Title: Rattus norvegicus Erp44 (Endoplasmic reticulum resident protein 44) [Q5VLR5]

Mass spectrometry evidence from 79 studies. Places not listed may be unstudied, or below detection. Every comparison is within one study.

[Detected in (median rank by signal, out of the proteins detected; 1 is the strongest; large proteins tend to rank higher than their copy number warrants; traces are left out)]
  cardiac fibroblasts  #200 of 2800 (1 study)
  INS-1E cells  #340 of 6300 (2 studies, 230 to 440)
  submandibular gland  #310 of 4700 (1 study)
  R28 cells  #320 of 4200 (1 study)
  bone marrow mesenchymal stromal cells  #440 of 7300 (1 study)
  INS-1 cells  #440 of 5000 (1 study)
  Sertoli cells  #450 of 4400 (1 study)
  RCS cells  #400 of 3400 (1 study)
  astrocytes  #340 of 2200 (2 studies, 280 to 400)
  oligodendrocyte precursor cells  #420 of 3400 (1 study)
  NR8383 cells  #600 of 6000 (1 study)
  atrial cardiomyocytes  #520 of 4400 (1 study)
  blood  #300 of 1400 (1 study)
  kidney tubules  #680 of 5900 (1 study)
  spermatids  #590 of 4200 (1 study)
  right atrium  #680 of 5700 (1 study)
  liver  #540 of 3500 (7 studies, 330 to 990)
  left atrium  #710 of 5600 (1 study)
  lung  #840 of 7600 (2 studies, 730 to 940)
  ovary  #520 of 2400 (1 study)
  cardiomyocytes  #680 of 4000 (3 studies, 460 to 1200)
  cardiomyocyte-neuron co-culture  #540 of 2500 (1 study)
  glomerulus  #870 of 6200 (1 study)
  skin  #310 of 780 (1 study)
  spermatocytes  #800 of 4300 (1 study)
  kidney  #880 of 5100 (3 studies, 850 to 920)
  primary hepatocytes  #580 of 2200 (1 study)
  testis  #870 of 4400 (2 studies, 810 to 920)
  neurointermediate lobe of pituitary  #1100 of 7400 (2 studies, 680 to 1600)
  right ventricle  #1000 of 5300 (1 study)
  liver microtissues  #430 of 880 (1 study)
  urine  #650 of 1900 (1 study)
  left ventricle  #1100 of 5400 (1 study)
  cultured neuronal cells  #1200 of 6300 (1 study)
  colon  #640 of 1800 (1 study)
  cortical neurons  #890 of 3300 (2 studies, 850 to 940)
  medial amygdala  #1100 of 4500 (1 study)
  hippocampus  #1100 of 4600 (8 studies, middle half 950 to 1400)
  C6 cells  #450 of 770 (1 study)
  visual cortex  #740 of 1900 (1 study)
  thymus  #1100 of 3800 (1 study)
  cochlea  #820 of 2000 (1 study)
  spinal dorsal horn  #780 of 1700 (1 study)
  primitive heart tube  #1700 of 7100 (1 study)
  heart primordium  #1700 of 7200 (1 study)
  frontal cortex  #1600 of 5800 (2 studies, 1400 to 1700)
  skeletal muscle  #1200 of 3400 (1 study)
  medial prefrontal cortex  #1400 of 4500 (1 study)
  spinal cord  #1700 of 6700 (2 studies, 650 to 2700)
  trigeminal ganglion  #1400 of 4800 (1 study)
  neocortex  #1200 of 3300 (1 study)
  PC12 cells  #1300 of 3700 (2 studies, 1100 to 1500)
  cerebellum molecular layer  #1600 of 5100 (1 study)
  bronchoalveolar lavage fluid  #740 of 1100 (1 study)
  cerebellar white matter  #1600 of 4900 (1 study)
  heart left ventricle  #1300 of 3000 (2 studies, 1100 to 1500)
  heart  #1600 of 4500 (4 studies, 1400 to 1800)
  nucleus accumbens  #2000 of 5900 (2 studies, 1100 to 2900)
  brain  #1800 of 3600 (4 studies, 1100 to 2000)

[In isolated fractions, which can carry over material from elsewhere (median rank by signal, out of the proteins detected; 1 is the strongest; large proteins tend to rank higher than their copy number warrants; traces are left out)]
  INS-1E cells, membranes  #280 of 9300 (1 study)
  INS-1E cells, nucleus  #340 of 9300 (1 study)
  L6 myoblasts, membranes  #310 of 6200 (1 study)
  cardiomyocytes, membranes and myofilaments  #160 of 1500 (1 study)
  liver, microsomes  #360 of 5400 (1 study)
  right ventricle, mitochondria  #610 of 2500 (1 study)
  frontal cortex, synaptosomes  #1300 of 6700 (1 study)

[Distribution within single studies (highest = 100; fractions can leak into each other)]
  kidney 100, testis 83, lung 69, skeletal muscle 46
  fractions of INS-1E cells: nucleus 100, membranes 73, whole 43, cytoplasm 3

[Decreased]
  angiotumoroid (tumor cells plus microvascular fragments) vs tumor cell spheroid [angiotumoroids of primary rat breast tumor cells co-cultured with adipose-derived microvascular fragments in low-attachment culture vs spheroids of primary rat breast tumor cells grown in low-attachment culture]: 1.6x (n=4)
  thapsigargin 200 nM (16 h) vs untreated [rat INS-1E insulinoma cells]: 3.9x (n=2)
  thapsigargin 200 nM (24 h) vs untreated [rat INS-1E insulinoma cells]: 4.8x (n=2)
  7-day myotubes vs undifferentiated myoblasts [membrane-enriched fraction of rat L6 myoblast cell line differentiated into myotubes]: 1.6x (n=3)

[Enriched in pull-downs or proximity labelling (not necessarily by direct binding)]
  AKAP2 immunoprecipitation vs control IgG [anti-AKAP2 immunoprecipitations from primary rat cardiac fibroblasts]: 60x (n=3)

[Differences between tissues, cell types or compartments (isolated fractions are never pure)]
  brain vs liver [Rattus norvegicus]: 2.6x lower (n=3)
  cardiac fibroblasts vs cardiomyocytes [Rattus norvegicus]: 2.1x higher (n=3)
  cytoplasm vs total lysate [Rattus norvegicus INS-1E cells]: 19x lower (n=3)
  nucleus vs total lysate [Rattus norvegicus INS-1E cells]: 2.2x higher (n=3)
  left atrium vs left ventricle [heart tissue of rats]: 1.7x higher (n=3)
  lung vs kidney [Rattus norvegicus]: 1.6x lower (n=4)
  right atrium vs right ventricle [heart tissue of rats]: 1.6x higher (n=3)
  leg muscle vs kidney [Rattus norvegicus]: 2x lower (n=4)